# Rab30 (Ras-related protein Rab-30) in Mus musculus [Q923S9]

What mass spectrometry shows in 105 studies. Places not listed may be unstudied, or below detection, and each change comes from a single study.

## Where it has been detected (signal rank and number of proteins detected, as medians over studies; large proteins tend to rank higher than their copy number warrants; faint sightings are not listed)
thalamus — rank 2300 of 8800 (1 study)
B cells — rank 2200 of 6000 (3 studies, 2200 to 3100)
hippocampal neurons — rank 2800 of 7300 (2 studies, 2600 to 3100)
nucleus accumbens — rank 2400 of 5400 (1 study)
cortical GFP-negative cells — rank 1900 of 3200 (1 study)
hippocampus — rank 2600 of 5900 (18 studies, middle half 2300 to 2900)
striatum — rank 2900 of 7200 (4 studies, 2000 to 3500)
cerebellum — rank 2800 of 6600 (5 studies, 1900 to 3600)
cortex — rank 2900 of 6700 (1 study)
subcutaneous adipose tissue — rank 3600 of 8700 (1 study)
cortical astrocytes — rank 3200 of 6500 (1 study)
cerebral cortex — rank 3400 of 7000 (5 studies, 2300 to 4800)
visceral adipose tissue — rank 3800 of 8700 (1 study)
brain — rank 3400 of 6600 (22 studies, middle half 3100 to 4000)
primary neurons — rank 4000 of 9200 (1 study)
marginal zone B cells — rank 3000 of 4900 (1 study)
splenic marginal zone B cells — rank 3000 of 4900 (1 study)
retina — rank 3600 of 6700 (4 studies, 610 to 4800)
hypothalamus — rank 3600 of 6700 (4 studies, 1700 to 3900)
prefrontal cortex — rank 3500 of 6400 (1 study)
cultured hippocampal neurons — rank 3000 of 4400 (1 study)
hippocampal graft (Homo sapiens with Mus musculus) — rank 3900 of 7600 (1 study)
spleen B cells — rank 3600 of 5900 (2 studies, 3400 to 3700)
activated B cells — rank 4100 of 7800 (2 studies, 3800 to 4400)
cortical neurons — rank 3800 of 6500 (2 studies, 3600 to 3900)
calvarial osteoblasts — rank 3300 of 4800 (1 study)
astrocytes — rank 3700 of 6200 (1 study)
NSC-34 cells — rank 3800 of 6300 (1 study)
brown adipose tissue — rank 4300 of 7900 (1 study)
neocortex — rank 3600 of 5100 (1 study)
embryonic fibroblasts — rank 4200 of 6800 (5 studies, 3800 to 4800)
hepatocytes — rank 4400 of 7100 (2 studies, 3800 to 5000)
liver — rank 4400 of 7000 (6 studies, 3400 to 5400)
subcutaneous white adipose tissue — rank 4500 of 6900 (2 studies, 3900 to 5100)
spleen — rank 5200 of 8500 (4 studies, 4800 to 5400)
ML-1 cells — rank 4800 of 7100 (1 study)
hepatoma cells — rank 5900 of 8600 (1 study)

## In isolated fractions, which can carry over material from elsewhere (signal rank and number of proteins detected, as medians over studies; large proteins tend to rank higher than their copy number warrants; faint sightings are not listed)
striatum, synaptosomes — rank 1700 of 7800 (1 study)

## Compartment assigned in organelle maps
endoplasmic reticulum-golgi intermediate compartment and cis-golgi — cortical neurons

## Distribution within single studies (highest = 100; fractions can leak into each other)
brain 100, liver 26, kidney 14
dorsal spinal cord 100, dorsal root ganglion 35, sciatic nerve 21, paw skin 21

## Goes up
B cells purified from lymph nodes of adult C57BL/6 mice; anti-IgM (40 h) vs naive: 2× (n=3)
membrane fraction of bone marrow cells from INR leukemic mice co-cultured with bone marrow endothelial cells; Compound 27 Elovl1 inhibitor (7 days) vs vehicle: 3.7× (n=3)
cerebellar synaptosomes of postnatal day 14 mice; Cstb knockout vs wild type: 1.9× (n=5)
mouse embryonic fibroblasts and early iPSC colonies during reprogramming with Yamanaka factors; CYLD-deficient vs wild-type, day 4 of reprogramming: 1.8× (n=3)
mouse Hepa1-6 hepatoma cells; 6-AN/Cys@ZIF-8 (24 h) vs untreated: 2.2× (n=4)
hippocampus of 21-month-old male C57BL/6J mice; young plasma sEV injection vs PBS injection: 1.6× (n=4)
inguinal white adipose tissue of adult male C57BL/6J mice; high-fat diet-induced obesity vs chow-fed control: 1.7× (n=5)
liver of mice; CDAHFD vs regular chow: 1.8× (n=6)
liver of female Lal-/- (lysosomal acid lipase-deficient) mice; lanifibranor (30 mg/kg, 21 days) vs vehicle: 4.2× (n=4)
liver of adult male CD2F1 mice; C26 tumour-bearing cachexia vs PBS control, both vehicle-treated: 2.2× (n=4)
liver of mice; high-fat diet vs normal chow diet: 2× (n=8)
small intestinal crypts of young mice; dietary restriction vs ad libitum feeding: 2.1× (n=4)
spleen of C57BL/6J mice; 4 weeks vs 1 week of age: quantified only in 4 weeks (n=10)

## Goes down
primary B cells from mouse lymph nodes, activated in culture; LPS + IL-4 stimulation vs naive: 2.3× (n=3)
CD19+ B cells sorted from lymph nodes of adult C57BL/6 mice; LPS and IL-4 (24 h) vs naive: 1.6× (n=3)
splenic CD23+ B cells from mice, purified and stimulated in vitro; TLR9 ligand added vs none, in wild-type B cells stimulated with anti-IgM and anti-CD40: 2× (n=4)
splenic CD23+ B cells from mice, purified and stimulated in vitro; TLR9 ligand added vs none, in Rock1 knockout B cells stimulated with anti-IgM and anti-CD40: 1.8× (n=4)
mouse embryonic fibroblasts and early iPSC colonies during reprogramming with Yamanaka factors; day 3 vs day 0 of reprogramming, CYLD-deficient: 2.3× (n=3)
liver of mice fed a choline-deficient, L-amino acid-defined, high-fat diet; CGI-58 ASO vs control ASO, both on CDAHFD: 1.6× (n=6)
liver of C57BL/6J mice; 4 weeks vs 1 week of age: 2.3× (n=10)
livers of adult female mice after 24 h fasting; hepatocyte Tsc1 knockout with RagA GTP vs wild type: 1.4× (n=4)
liver of mice; treadmill exercise training vs sedentary, both on a high-fat diet: 1.7× (n=8)

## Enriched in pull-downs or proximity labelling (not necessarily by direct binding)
streptavidin pull-downs from mouse MuTuDC dendritic cells expressing TurboID-IRAP; biotin added vs no biotin, after yeast cell uptake: quantified only in with biotin (n=4)

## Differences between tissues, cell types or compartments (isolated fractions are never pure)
Mus musculus; dorsal spinal cord vs dorsal root ganglia: 2.8× higher (n=6)
Mus musculus; kidney vs brain: 7× lower (n=2)
Mus musculus; liver vs brain: 3.8× lower (n=2)